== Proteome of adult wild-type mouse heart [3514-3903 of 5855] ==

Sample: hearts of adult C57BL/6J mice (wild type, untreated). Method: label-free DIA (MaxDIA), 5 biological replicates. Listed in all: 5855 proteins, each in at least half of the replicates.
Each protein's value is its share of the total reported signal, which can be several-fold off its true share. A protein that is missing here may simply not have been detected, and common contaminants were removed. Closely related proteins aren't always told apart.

rank	gene	accession	name	abundance (ppm)
3514	Ubxn6	Q99PL6	UBX domain-containing protein 6	5.2
3515	Mocs3	A2BDX3	Adenylyltransferase and sulfurtransferase MOCS3	5.2
3516	Smyd2	Q8R5A0	N-lysine methyltransferase SMYD2	5.2
3517	Erh	P84089	Enhancer of rudimentary homolog	5.2
3518	Pxdn	Q3UQ28	Peroxidasin homolog	5.2
3519	Cfhr2	Q4LDF6	Complement factor H-related 2	5.2
3520	Ppm1g	Q61074	Protein phosphatase 1G	5.2
3521	Usp7	Q6A4J8	Ubiquitin carboxyl-terminal hydrolase 7	5.2
3522	B4gat1	Q8BWP8	Beta-1,4-glucuronyltransferase 1	5.2
3523	Khk	P97328	Ketohexokinase	5.2
3524	Birc6	O88738	Dual E2 ubiquitin-conjugating enzyme/E3 ubiquitin-protein ligase BIRC6	5.2
3525	Sorcs2	Q9EPR5	VPS10 domain-containing receptor SorCS2	5.2
3526	Tap2	P36371	Antigen peptide transporter 2	5.2
3527	Tap1	P21958	Antigen peptide transporter 1	5.2
3528	Xxylt1	Q3U4G3	Xyloside xylosyltransferase 1	5.2
3529	Kalrn	A2CG49	Kalirin	5.2
3530	Lcmt1	A0A0U1RNF2	Leucine carboxyl methyltransferase 1	5.2
3531	Trappc2	Q9CQP2	Trafficking protein particle complex subunit 2	5.2
3532	Casp8	O89110	Caspase-8	5.2
3533	Smap2	Q7TN29	Stromal membrane-associated protein 2	5.2
3534	Cnpy4	Q8BQ47	Protein canopy homolog 4	5.2
3535	Pigs	Q6PD26	GPI-anchor transamidase component PIGS	5.2
3536	Stag1	Q9D3E6	Cohesin subunit SA-1	5.2
3537	Tmem260	Q8BMD6	Protein O-mannosyl-transferase TMEM260	5.2
3538	Trip11	E9Q512	Thyroid hormone receptor interactor 11	5.1
3539	Sumo1	P63166	Small ubiquitin-related modifier 1	5.1
3540	Xab2	Q9DCD2	Pre-mRNA-splicing factor SYF1	5.1
3541	Q8C3W1	Q8C3W1	Uncharacterized protein C1orf198 homolog	5.1
3542	Ankrd28	Q505D1	Serine/threonine-protein phosphatase 6 regulatory ankyrin repeat subunit A	5.1
3543	Wdr5	P61965	WD repeat-containing protein 5	5.1
3544	Ndufaf6	A2AIL4	NADH dehydrogenase (ubiquinone) complex I, assembly factor 6	5.1
3545	Wdr26	Q8C6G8	WD repeat-containing protein 26	5.1
3546	Slc25a1	Q8JZU2	Tricarboxylate transport protein, mitochondrial	5.1
3547	Kctd9	Q80UN1	BTB/POZ domain-containing protein KCTD9	5.1
3548	Ensa	P60840	Alpha-endosulfine	5.1
3549	Map2k6	P70236	Dual specificity mitogen-activated protein kinase kinase 6	5.1
3550	Fam185a	Q7TPD2	Protein FAM185A	5.1
3551	Rbms2	Q8VC70	RNA-binding motif, single-stranded-interacting protein 2	5.1
3552	Pde5a	Q8CG03	cGMP-specific 3',5'-cyclic phosphodiesterase	5.1
3553	Nup98	Q6PFD9	Nuclear pore complex protein Nup98-Nup96	5.1
3554	Irgq	Q8VIM9	Immunity-related GTPase family Q protein	5.1
3555	Ado	Q6PDY2	2-aminoethanethiol dioxygenase	5.1
3556	Iqsec1	Q8R0S2	IQ motif and SEC7 domain-containing protein 1	5.1
3557	Nudt3	Q9JI46	Diphosphoinositol polyphosphate phosphohydrolase 1	5.1
3558	Rbfox2	Q8BP71	RNA binding protein fox-1 homolog 2	5.1
3559	Sf3a3	Q9D554	Splicing factor 3A subunit 3	5.1
3560	Hdac2	P70288	Histone deacetylase 2	5.1
3561	Pfkfb1	P70266	6-phosphofructo-2-kinase/fructose-2,6-bisphosphatase 1	5.1
3562	Prkab1	Q9R078	5'-AMP-activated protein kinase subunit beta-1	5.1
3563	Tbcd	Q8BYA0	Tubulin-specific chaperone D	5.1
3564	Gfpt1	P47856	Glutamine--fructose-6-phosphate aminotransferase [isomerizing] 1	5.1
3565	Rnf14	Q9JI90	E3 ubiquitin-protein ligase RNF14	5.1
3566	Ryr1	E9PZQ0	Ryanodine receptor 1	5.1
3567	Bola2	Q8BGS2	BolA-like protein 2	5.1
3568	Hycc1	Q6P9N1	Hyccin	5
3569	Tmem126b	Q9D1R1	Complex I assembly factor TMEM126B, mitochondrial	5
3570	Atp6v0d1	P51863	V-type proton ATPase subunit d 1	5
3571	Fkbp8	O35465	Peptidyl-prolyl cis-trans isomerase FKBP8	5
3572	Plekha6	Q7TQG1	Pleckstrin homology domain-containing family A member 6	5
3573	Pgm3	Q9CYR6	Phosphoacetylglucosamine mutase	5
3574	Oga	Q9EQQ9	Protein O-GlcNAcase	5
3575	Jam2	Q9JI59	Junctional adhesion molecule B	5
3576	Eif2b3	B1AUN2	Translation initiation factor eIF2B subunit gamma	5
3577	Sp100	O35892	Nuclear autoantigen Sp-100	5
3578	Mcrip2	Q9CQB2	MAPK regulated corepressor interacting protein 2	5
3579	Snrnp70	Q62376	U1 small nuclear ribonucleoprotein 70 kDa	5
3580	Dmxl2	Q8BPN8	DmX-like protein 2	5
3581	Nudt16	Q6P3D0	U8 snoRNA-decapping enzyme	5
3582	Fkbp9	Q9Z247	Peptidyl-prolyl cis-trans isomerase FKBP9	5
3583	Ppie	Q9QZH3	Peptidyl-prolyl cis-trans isomerase E	5
3584	Ppp6r3	Q922D4	Serine/threonine-protein phosphatase 6 regulatory subunit 3	5
3585	Ces2g	E9PV38	Carboxylic ester hydrolase	5
3586	Raly	Q64012	RNA-binding protein Raly	5
3587	Pkn2	Q8BWW9	Serine/threonine-protein kinase N2	4.9
3588	Slfn5	Q8CBA2	Schlafen family member 5	4.9
3589	Twsg1	Q9EP52	Twisted gastrulation protein homolog 1	4.9
3590	Pyurf	Q9D1C3	Protein preY, mitochondrial	4.9
3591	Son	Q9QX47	Protein SON	4.9
3592	Golph3	Q9CRA5	Golgi phosphoprotein 3	4.9
3593	Ccdc186	Q8C9S4	Coiled-coil domain-containing protein 186	4.9
3594	Snap29	Q9ERB0	Synaptosomal-associated protein 29	4.9
3595	Ugdh	O70475	UDP-glucose 6-dehydrogenase	4.9
3596	Sec24d	Q6NXL1	SEC24 homolog D, COPII coat complex component	4.9
3597	Arhgap25	Q8BYW1	Rho GTPase-activating protein 25	4.9
3598	Gmppa	Q922H4	Mannose-1-phosphate guanylyltransferase regulatory subunit alpha	4.9
3599	Ankrd13a	Q80UP5	Ankyrin repeat domain-containing protein 13A	4.9
3600	Srrm1	Q52KI8	Serine/arginine repetitive matrix protein 1	4.9
3601	Mob4	Q6PEB6	MOB-like protein phocein	4.9
3602	Srp68	Q8BMA6	Signal recognition particle subunit SRP68	4.9
3603	Nedd1	P33215	Protein NEDD1	4.9
3604	Syap1	Q9D5V6	Synapse-associated protein 1	4.9
3605	Ptprm	P28828	Receptor-type tyrosine-protein phosphatase mu	4.9
3606	Vps39	Q8R5L3	Vam6/Vps39-like protein	4.9
3607	Nudcd2	Q9CQ48	NudC domain-containing protein 2	4.9
3608	Letmd1	Q924L1	LETM1 domain-containing protein 1	4.9
3609	Ppp4r1	Q8K2V1	Serine/threonine-protein phosphatase 4 regulatory subunit 1	4.9
3610	Aip	O08915	AH receptor-interacting protein	4.9
3611	Nrp1	P97333	Neuropilin-1	4.9
3612	Dynlt1	P51807	Dynein light chain Tctex-type 1	4.9
3613	Plekhm2	Q80TQ5	Pleckstrin homology domain-containing family M member 2	4.9
3614	Angel2	Q8K1C0	Protein angel homolog 2	4.8
3615	Tax1bp1	Q3UKC1	Tax1-binding protein 1 homolog	4.8
3616	Cpn2	Q9DBB9	Carboxypeptidase N subunit 2	4.8
3617	Baz1b	Q9Z277	Tyrosine-protein kinase BAZ1B	4.8
3618	Rbpms2	Q8VC52	RNA-binding protein with multiple splicing 2	4.8
3619	Atpsckmt	Q9D1Z3	ATP synthase subunit C lysine N-methyltransferase	4.8
3620	Mcpt4	P21812	Mast cell protease 4	4.8
3621	Mcf2l	Q64096	Guanine nucleotide exchange factor DBS	4.8
3622	Zc3h14	Q8BJ05	Zinc finger CCCH domain-containing protein 14	4.8
3623	Fkbp10	Q61576	Peptidyl-prolyl cis-trans isomerase FKBP10	4.8
3624	Ggps1	Q9WTN0	Geranylgeranyl pyrophosphate synthase	4.8
3625	Wdr77	Q99J09	Methylosome protein WDR77	4.8
3626	Mpp7	Q8BVD5	MAGUK p55 subfamily member 7	4.8
3627	Selenot	P62342	Thioredoxin reductase-like selenoprotein T	4.8
3628	Fgl2	P12804	Fibroleukin	4.8
3629	Preb	Q9WUQ2	Guanine nucleotide-exchange factor SEC12	4.8
3630	Arhgef2	Q60875	Rho guanine nucleotide exchange factor 2	4.8
3631	Nat2	P50295	Arylamine N-acetyltransferase 2	4.8
3632	Ube4a	E9Q735	Ubiquitin conjugation factor E4 A	4.8
3633	Dhrs1	Q99L04	Dehydrogenase/reductase SDR family member 1	4.8
3634	Usp13	Q5BKP2	Ubiquitin carboxyl-terminal hydrolase 13	4.8
3635	Pkn1	P70268	Serine/threonine-protein kinase N1	4.8
3636	Homer2	Q9QWW1	Homer protein homolog 2	4.8
3637	Borcs5	Q9D920	BLOC-1-related complex subunit 5	4.8
3638	Cotl1	Q9CQI6	Coactosin-like protein	4.8
3639	Pcdh1	Q8CFX3	Protocadherin 1	4.7
3640	Enoph1	Q8BGB7	Enolase-phosphatase E1	4.7
3641	Gtpbp1	O08582	GTP-binding protein 1	4.7
3642	Gphn	Q8BUV3	Gephyrin	4.7
3643	Srsf5	O35326	Serine/arginine-rich splicing factor 5	4.7
3644	Acat2	Q8CAY6	Acetyl-CoA acetyltransferase, cytosolic	4.7
3645	Serpinb2	P12388	Plasminogen activator inhibitor 2, macrophage	4.7
3646	Sdhaf1	Q3U276	Succinate dehydrogenase assembly factor 1, mitochondrial	4.7
3647	Adprs	Q8CG72	ADP-ribosylhydrolase ARH3	4.7
3648	Ndc1	Q8VCB1	Nucleoporin NDC1	4.7
3649	RO60	O08848	RNA-binding protein Ro60	4.7
3650	Ube2h	P62257	Ubiquitin-conjugating enzyme E2 H	4.7
3651	Dpy30	Q99LT0	Protein dpy-30 homolog	4.7
3652	Ap4b1	Q9WV76	AP-4 complex subunit beta-1	4.7
3653	Ccdc6	D3YZP9	Coiled-coil domain-containing protein 6	4.7
3654	Itga2	Q62469	Integrin alpha-2	4.7
3655	Rmdn3	Q3UJU9	Regulator of microtubule dynamics protein 3	4.7
3656	Ntpcr	Q9CQA9	Cancer-related nucleoside-triphosphatase homolog	4.7
3657	Frmd5	Q6P5H6	FERM domain-containing protein 5	4.7
3658	Gde1	Q9JL56	Glycerophosphodiester phosphodiesterase 1	4.7
3659	Ctsh	P49935	Pro-cathepsin H	4.7
3660	Fyn	P39688	Tyrosine-protein kinase Fyn	4.7
3661	Prpf40a	Q9R1C7	Pre-mRNA-processing factor 40 homolog A	4.7
3662	Fkbp7	O54998	Peptidyl-prolyl cis-trans isomerase FKBP7	4.7
3663	Rab3ip	Q68EF0	Rab-3A-interacting protein	4.7
3664	Taf7	Q9R1C0	Transcription initiation factor TFIID subunit 7	4.6
3665	Htatip2	Q9Z2G9	Protein HTATIP2	4.6
3666	Igfbp7	Q61581	Insulin-like growth factor-binding protein 7	4.6
3667	Ap3m1	Q9JKC8	AP-3 complex subunit mu-1	4.6
3668	Igkv12-44	P01636	Ig kappa chain V-V region MOPC 149	4.6
3669	Luzp1	Q8R4U7	Leucine zipper protein 1	4.6
3670	Ankrd17	Q99NH0	Ankyrin repeat domain-containing protein 17	4.6
3671	Ppfia3	P60469	Liprin-alpha-3	4.6
3672	Sbf2	E9PXF8	Myotubularin-related protein 13	4.6
3673	Cwc27	Q3TKY6	Spliceosome-associated protein CWC27 homolog	4.6
3674	Gtpbp4	Q99ME9	GTP-binding protein 4	4.6
3675	Fastkd5	Q7TMV3	FAST kinase domain-containing protein 5, mitochondrial	4.6
3676	Kras	P32883	GTPase KRas	4.6
3677	Arih2	Q9Z1K6	E3 ubiquitin-protein ligase ARIH2	4.6
3678	Dis3l2	Q8CI75	DIS3-like exonuclease 2	4.6
3679	Zfr	O88532	Zinc finger RNA-binding protein	4.6
3680	Cog2	Q921L5	Conserved oligomeric Golgi complex subunit 2	4.6
3681	Mrps25	Q9D125	Small ribosomal subunit protein mS25	4.6
3682	Plek	Q9JHK5	Pleckstrin	4.6
3683	Commd2	Q8BXC6	COMM domain-containing protein 2	4.6
3684	Timm17a	Q9Z0V8	Mitochondrial import inner membrane translocase subunit Tim17-A	4.6
3685	Trim56	Q80VI1	E3 ubiquitin-protein ligase TRIM56	4.6
3686	Sap18	O55128	Histone deacetylase complex subunit SAP18	4.6
3687	Saa4	P31532	Serum amyloid A-4 protein	4.6
3688	Cnot10	Q8BH15	CCR4-NOT transcription complex subunit 10	4.6
3689	Hmgn5	Q9JL35	High mobility group nucleosome-binding domain-containing protein 5	4.6
3690	Smim8	Q9CQQ0	Small integral membrane protein 8	4.6
3691	Mapk12	O08911	Mitogen-activated protein kinase 12	4.6
3692	Snx27	Q3UHD6	Sorting nexin-27	4.6
3693	Lonp2	Q9DBN5	Lon protease homolog 2, peroxisomal	4.6
3694	Stxbp1	O08599	Syntaxin-binding protein 1	4.6
3695	Pin4	Q9CWW6	Peptidyl-prolyl cis-trans isomerase NIMA-interacting 4	4.6
3696	Chm	Q9QXG2	Rab proteins geranylgeranyltransferase component A 1	4.6
3697	Ldah	Q8BVA5	Lipid droplet-associated hydrolase	4.6
3698	Zc3h15	Q3TIV5	Zinc finger CCCH domain-containing protein 15	4.5
3699	Cdc34	Q8CFI2	Ubiquitin-conjugating enzyme E2 R1	4.5
3700	Tbc1d13	Q8R3D1	TBC1 domain family member 13	4.5
3701	Marchf5	Q3KNM2	E3 ubiquitin-protein ligase MARCHF5	4.5
3702	Pgm2l1	Q8CAA7	Glucose 1,6-bisphosphate synthase	4.5
3703	Arpin	Q9D0A3	Arpin	4.5
3704	Nup188	Q6ZQH8	Nucleoporin NUP188	4.5
3705	Ralgapb	Q8BQZ4	Ral GTPase-activating protein subunit beta	4.5
3706	Mob1a/Mob1b	Q921Y0	MOB kinase activator 1A	4.5
3707	Ube4b	Q9ES00	Ubiquitin conjugation factor E4 B	4.5
3708	Nrdc	Q8BHG1	Nardilysin	4.5
3709	Rftn1	Q6A0D4	Raftlin	4.5
3710	Uevld	Q3U1V6	Ubiquitin-conjugating enzyme E2 variant 3	4.5
3711	Nup155	Q99P88	Nuclear pore complex protein Nup155	4.5
3712	Uap1l1	Q3TW96	UDP-N-acetylhexosamine pyrophosphorylase-like protein 1	4.5
3713	Gimap8	Q75N62	GTPase IMAP family member 8	4.5
3714	F5	O88783	Coagulation factor V	4.5
3715	Gdpd1	Q9CRY7	Lysophospholipase D GDPD1	4.5
3716	Phka2	Q8BWJ3	Phosphorylase b kinase regulatory subunit alpha, liver isoform	4.5
3717	Fibp	Q9JI19	Acidic fibroblast growth factor intracellular-binding protein	4.5
3718	Farp1	F8VPU2	FERM, ARHGEF and pleckstrin domain-containing protein 1	4.5
3719	Mbnl2/Mbnl1	Q8C181	Muscleblind-like protein 2	4.5
3720	Exosc10	P56960	Exosome complex component 10	4.5
3721	Itgb4	A2A863	Integrin beta-4	4.5
3722	Pip4k2b	Q80XI4	Phosphatidylinositol 5-phosphate 4-kinase type-2 beta	4.5
3723	Masp1	P98064	Mannan-binding lectin serine protease 1	4.5
3724	Noa1	Q9JJG9	Nitric oxide-associated protein 1	4.5
3725	Dnajc30	P59041	DnaJ homolog subfamily C member 30, mitochondrial	4.5
3726	Araf	P04627	Serine/threonine-protein kinase A-Raf	4.5
3727	Sec23b	Q9D662	Protein transport protein Sec23B	4.5
3728	Plxdc2	Q9DC11	Plexin domain-containing protein 2	4.5
3729	Pkig	O70139	cAMP-dependent protein kinase inhibitor gamma	4.5
3730	Tnik	P83510	Traf2 and NCK-interacting protein kinase	4.5
3731	Dtd1	Q9DD18	D-aminoacyl-tRNA deacylase 1	4.5
3732	Pi4k2a	Q2TBE6	Phosphatidylinositol 4-kinase type 2-alpha	4.5
3733	Dkc1	Q9ESX5	H/ACA ribonucleoprotein complex subunit DKC1	4.4
3734	Ifi35	Q9D8C4	Interferon-induced 35 kDa protein homolog	4.4
3735	Alkbh3	Q8K1E6	Alpha-ketoglutarate-dependent dioxygenase alkB homolog 3	4.4
3736	Ubr5	Q80TP3	E3 ubiquitin-protein ligase UBR5	4.4
3737	Antxr2	Q6DFX2	Anthrax toxin receptor 2	4.4
3738	Hook1	Q8BIL5	Protein Hook homolog 1	4.4
3739	Hnrnpdl	Q9Z130	Heterogeneous nuclear ribonucleoprotein D-like	4.4
3740	Cdkn1b	P46414	Cyclin-dependent kinase inhibitor 1B	4.4
3741	Psme3	P61290	Proteasome activator complex subunit 3	4.4
3742	Gtf3c2	Q8BL74	General transcription factor 3C polypeptide 2	4.4
3743	Ero1a	Q8R180	ERO1-like protein alpha	4.4
3744	Dmpk	P54265	Myotonin-protein kinase	4.4
3745	Epn2	Q8CHU3	Epsin-2	4.4
3746	Selenoo	Q9DBC0	Protein adenylyltransferase SelO, mitochondrial	4.4
3747	Npr2	Q6VVW5	Atrial natriuretic peptide receptor 2	4.4
3748	Yap1	P46938	Transcriptional coactivator YAP1	4.4
3749	Timp3	P39876	Metalloproteinase inhibitor 3	4.4
3750	Pon2	Q62086	Serum paraoxonase/arylesterase 2	4.4
3751	Tmed1	Q3V009	Transmembrane emp24 domain-containing protein 1	4.4
3752	Elp3	Q9CZX0	Elongator complex protein 3	4.4
3753	Brap	Q99MP8	BRCA1-associated protein	4.3
3754	Micall1	Q8BGT6	MICAL-like protein 1	4.3
3755	Tbc1d17	Q8BYH7	TBC1 domain family member 17	4.3
3756	Clp1	Q99LI9	Polyribonucleotide 5'-hydroxyl-kinase Clp1	4.3
3757	Nde1	Q9CZA6	Nuclear distribution protein nudE homolog 1	4.3
3758	Ikbkg	O88522	NF-kappa-B essential modulator	4.3
3759	Fundc1	Q9DB70	FUN14 domain-containing protein 1	4.3
3760	Them6	Q80ZW2	Protein THEM6	4.3
3761	Rapgef3	Q8VCC8	Rap guanine nucleotide exchange factor 3	4.3
3762	Dnajc3	Q91YW3	DnaJ homolog subfamily C member 3	4.3
3763	Ccar2	Q8VDP4	Cell cycle and apoptosis regulator protein 2	4.3
3764	Mob2	Q8VI63	MOB kinase activator 2	4.3
3765	Git1	Q68FF6	ARF GTPase-activating protein GIT1	4.3
3766	Golga7	Q91W53	Golgin subfamily A member 7	4.3
3767	Stx8	O88983	Syntaxin-8	4.3
3768	Abcc8	B2RUS7	ATP-binding cassette sub-family C member 8	4.3
3769	Scpep1	Q920A5	Retinoid-inducible serine carboxypeptidase	4.3
3770	Sf3b6	P59708	Splicing factor 3B subunit 6	4.3
3771	Grb14	Q9JLM9	Growth factor receptor-bound protein 14	4.3
3772	Setd3	Q91WC0	Actin-histidine N-methyltransferase	4.3
3773	Plbd2	Q3TCN2	Putative phospholipase B-like 2	4.3
3774	Il1rap	Q61730	Interleukin-1 receptor accessory protein	4.3
3775	Jph1	Q9ET80	Junctophilin-1	4.3
3776	Apbb1	Q9QXJ1	Amyloid beta precursor protein binding family B member 1	4.3
3777	Cdnf	Q8CC36	Cerebral dopamine neurotrophic factor	4.3
3778	Miga2	Q8BK03	Mitoguardin 2	4.3
3779	Specc1	Q5SXY1	Cytospin-B	4.3
3780	Ppp2r5b	Q6PD28	Serine/threonine-protein phosphatase 2A 56 kDa regulatory subunit beta isoform	4.3
3781	Rab4a	P56371	Ras-related protein Rab-4A	4.3
3782	Ppp2r5c	Q60996	Serine/threonine-protein phosphatase 2A 56 kDa regulatory subunit gamma isoform	4.3
3783	Wdr11	Q8K1X1	WD repeat-containing protein 11	4.3
3784	Slc25a32	Q8BMG8	Solute carrier family 25 member 32	4.3
3785	Ighv1-82	A0A0B4J1J7	Immunoglobulin heavy variable 1-82	4.3
3786	Pex11b	Q9Z210	Peroxisomal membrane protein 11B	4.2
3787	Q8WUR0	Q8WUR0	Protein C19orf12 homolog	4.2
3788	Strn4	P58404	Striatin-4	4.2
3789	Ifi205a	Q8CGE8	Interferon-activable protein 205-A	4.2
3790	Bpnt2	Q80V26	Golgi-resident adenosine 3',5'-bisphosphate 3'-phosphatase	4.2
3791	Cog1	Q9Z160	Conserved oligomeric Golgi complex subunit 1	4.2
3792	Inpp4a	Q9EPW0	Inositol polyphosphate-4-phosphatase type I A	4.2
3793	Nipsnap3b	Q9CQE1	Protein NipSnap homolog 3B	4.2
3794	Nck2	O55033	Cytoplasmic protein NCK2	4.2
3795	Osbpl8	B9EJ86	Oxysterol-binding protein-related protein 8	4.2
3796	Dennd5b	A2RSQ0	DENN domain-containing protein 5B	4.2
3797	Rpa1	Q8VEE4	Replication protein A 70 kDa DNA-binding subunit	4.2
3798	Arrb1	Q8BWG8	Beta-arrestin-1	4.2
3799	Tmem41b	Q8K1A5	Transmembrane protein 41B	4.2
3800	Rabep1	O35551	Rab GTPase-binding effector protein 1	4.2
3801	Nfkb1	P25799	Nuclear factor NF-kappa-B p105 subunit	4.2
3802	Vps50	Q8CI71	Syndetin	4.2
3803	Dctpp1	Q9QY93	dCTP pyrophosphatase 1	4.2
3804	Ubxn7	Q6P5G6	UBX domain-containing protein 7	4.2
3805	Pecr	Q99MZ7	Peroxisomal trans-2-enoyl-CoA reductase	4.2
3806	Ankh	Q9JHZ2	Mineralization regulator ANKH	4.2
3807	Gp1bb	P56400	Platelet glycoprotein Ib beta chain	4.2
3808	Stab1	Q8R4Y4	Stabilin-1	4.2
3809	Ccdc9b	A3KGF9	Coiled-coil domain-containing protein 9B	4.2
3810	Sqstm1	Q64337	Sequestosome-1	4.2
3811	Ppp6r1	Q7TSI3	Serine/threonine-protein phosphatase 6 regulatory subunit 1	4.2
3812	Numb	Q9QZS3	Protein numb homolog	4.2
3813	Prps2	Q9CS42	Ribose-phosphate pyrophosphokinase 2	4.2
3814	Eef1akmt1	Q9CY45	EEF1A lysine methyltransferase 1	4.2
3815	Fkbp15	Q6P9Q6	FK506-binding protein 15	4.2
3816	Zbtb8os	Q505B7	Protein archease	4.2
3817	Rnf2	Q9CQJ4	E3 ubiquitin-protein ligase RING2	4.2
3818	Pde2a	Q922S4	cGMP-dependent 3',5'-cyclic phosphodiesterase	4.2
3819	Cog7	Q3UM29	Conserved oligomeric Golgi complex subunit 7	4.2
3820	Rab22a	P35285	Ras-related protein Rab-22A	4.2
3821	Fbxo3	Q9DC63	F-box only protein 3	4.2
3822	Ptpn1	P35821	Tyrosine-protein phosphatase non-receptor type 1	4.2
3823	Heatr5a	Q5PRF0	HEAT repeat-containing protein 5A	4.2
3824	Tgfb1i1	Q62219	Transforming growth factor beta-1-induced transcript 1 protein	4.2
3825	Eif2b4	Q61749	Translation initiation factor eIF2B subunit delta	4.2
3826	Bid	P70444	BH3-interacting domain death agonist	4.2
3827	Ncstn	P57716	Nicastrin	4.2
3828	Cpsf1	Q9EPU4	Cleavage and polyadenylation specificity factor subunit 1	4.1
3829	Slc12a2	P55012	Solute carrier family 12 member 2	4.1
3830	Gfod1	Q3UHD2	Glucose-fructose oxidoreductase domain-containing protein 1	4.1
3831	Rgl2	Q61193	Ral guanine nucleotide dissociation stimulator-like 2	4.1
3832	Fv1	P70213	Friend virus susceptibility protein 1	4.1
3833	Wdfy3	Q6VNB8	WD repeat and FYVE domain-containing protein 3	4.1
3834	Uba7	Q9DBK7	Ubiquitin-like modifier-activating enzyme 7	4.1
3835	Crbn	Q8C7D2	Protein cereblon	4.1
3836	Ube2d1	P61080	Ubiquitin-conjugating enzyme E2 D1	4.1
3837	Exoc7	O35250	Exocyst complex component 7	4.1
3838	Myef2	Q8C854	Myelin expression factor 2	4.1
3839	Cd9	P40240	CD9 antigen	4.1
3840	Osbp2	Q5QNQ6	Oxysterol-binding protein 2	4.1
3841	Arid1b	E9Q4N7	AT-rich interactive domain-containing protein 1B	4.1
3842	Kif13a	Q9EQW7	Kinesin-like protein KIF13A	4.1
3843	Ddx23	D3Z0M9	RNA helicase	4.1
3844	Ubfd1	Q78JW9	Ubiquitin domain-containing protein UBFD1	4.1
3845	Pde4a	O89084	3',5'-cyclic-AMP phosphodiesterase 4A	4.1
3846	Drap1	Q9D6N5	Dr1-associated corepressor	4.1
3847	Fyb1	O35601	FYN-binding protein 1	4.1
3848	Phf5a	P83870	PHD finger-like domain-containing protein 5A	4.1
3849	Gigyf2	Q6Y7W8	GRB10-interacting GYF protein 2	4.1
3850	Epha4	Q03137	Ephrin type-A receptor 4	4.1
3851	Cxadr	P97792	Coxsackievirus and adenovirus receptor homolog	4.1
3852	Mrpl32	Q9DCI9	Large ribosomal subunit protein bL32m	4.1
3853	Poglut3	G5E897	Protein O-glucosyltransferase 3	4.1
3854	Odr4	Q4PJX1	Protein odr-4 homolog	4.1
3855	Atg3	Q9CPX6	Ubiquitin-like-conjugating enzyme ATG3	4.1
3856	Selenof	Q9ERR7	Selenoprotein F	4.1
3857	Bsdc1	Q80Y55	BSD domain-containing protein 1	4.1
3858	Ciao1	Q99KN2	Probable cytosolic iron-sulfur protein assembly protein CIAO1	4.1
3859	Fkbp5	Q64378	Peptidyl-prolyl cis-trans isomerase FKBP5	4.1
3860	Rabggtb	P53612	Geranylgeranyl transferase type-2 subunit beta	4.1
3861	Tamm41	Q3TUH1	Phosphatidate cytidylyltransferase, mitochondrial	4.1
3862	Pex2	P55098	Peroxisome biogenesis factor 2	4.1
3863	Prkca	P20444	Protein kinase C alpha type	4.1
3864	Lypd8l	Q6YI28	EP1	4.1
3865	Pdzd8	B9EJ80	PDZ domain-containing protein 8	4
3866	Aak1	Q3UHJ0	AP2-associated protein kinase 1	4
3867	Tsc2	Q61037	Tuberin	4
3868	Gosr1	O88630	Golgi SNAP receptor complex member 1	4
3869	4931406C07Rik	Q91V76	Ester hydrolase C11orf54 homolog	4
3870	Slc29a1	Q9JIM1	Equilibrative nucleoside transporter 1	4
3871	Atp6v1h	Q8BVE3	V-type proton ATPase subunit H	4
3872	Nars2	Q8BGV0	Asparaginyl-tRNA synthetase	4
3873	Cstf3	Q99LI7	Cleavage stimulation factor subunit 3	4
3874	Ttc1	Q91Z38	Tetratricopeptide repeat protein 1	4
3875	Pdp2	Q504M2	[Pyruvate dehydrogenase [acetyl-transferring]]-phosphatase 2, mitochondrial	4
3876	Fyttd1	Q91Z49	UAP56-interacting factor	4
3877	Asap2	Q7SIG6	Arf-GAP with SH3 domain, ANK repeat and PH domain-containing protein 2	4
3878	Asb10	Q91ZT7	Ankyrin repeat and SOCS box protein 10	4
3879	Srsf6	Q3TWW8	Serine/arginine-rich splicing factor 6	4
3880	Usp47	Q8BY87	Ubiquitin carboxyl-terminal hydrolase 47	4
3881	Mtrf1	Q8K126	Peptide chain release factor 1, mitochondrial	4
3882	Creld1	Q91XD7	Protein disulfide isomerase Creld1	4
3883	Acot11	Q8VHQ9	Acyl-coenzyme A thioesterase 11	4
3884	Ergic3	Q9CQE7	Endoplasmic reticulum-Golgi intermediate compartment protein 3	4
3885	Trappc5	Q9CQA1	Trafficking protein particle complex subunit 5	4
3886	Myd88	P22366	Myeloid differentiation primary response protein MyD88	4
3887	Stx17	Q9D0I4	Syntaxin-17	4
3888	Pex1	Q5BL07	Peroxisomal ATPase PEX1	4
3889	Ints3	Q7TPD0	Integrator complex subunit 3	4
3890	Pogz	Q8BZH4	Pogo transposable element with ZNF domain	4
3891	Ikbkb	O88351	Inhibitor of nuclear factor kappa-B kinase subunit beta	4
3892	Appl2	Q8K3G9	DCC-interacting protein 13-beta	4
3893	Mtrfr	Q80VP5	Mitochondrial translation release factor in rescue	4
3894	Fhip1b	Q3U2I3	FHF complex subunit HOOK-interacting protein 1B	4
3895	Snx4	Q91YJ2	Sorting nexin-4	4
3896	Mios	Q8VE19	GATOR2 complex protein MIOS	4
3897	Phyhip	Q8K0S0	Phytanoyl-CoA hydroxylase-interacting protein	4
3898	Fbxo6	Q9QZN4	F-box only protein 6	3.9
3899	C7	D3YXF5	Complement component C7	3.9
3900	Stim1	P70302	Stromal interaction molecule 1	3.9
3901	C1s1	Q8CG14	Complement C1s-1 subcomponent	3.9
3902	Cuedc2	Q9CXX9	CUE domain-containing protein 2	3.9
3903	Brd3	Q8K2F0	Bromodomain-containing protein 3	3.9